**Cricetulus griseus N-acetyltransferase NAT13 (I79_003540)**

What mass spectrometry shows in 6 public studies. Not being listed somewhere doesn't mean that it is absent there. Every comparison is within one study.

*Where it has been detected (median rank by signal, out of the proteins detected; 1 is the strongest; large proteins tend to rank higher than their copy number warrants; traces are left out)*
• CHO-K1 cells  #880 of 3000 (5 studies, 280 to 1100)
• CHO-K1GS cells  #1400 of 4700 (1 study)

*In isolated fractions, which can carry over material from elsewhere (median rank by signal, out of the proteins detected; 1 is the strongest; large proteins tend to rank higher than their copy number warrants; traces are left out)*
• CHO cells, subcellular fractions pooled  #940 of 4600 (1 study)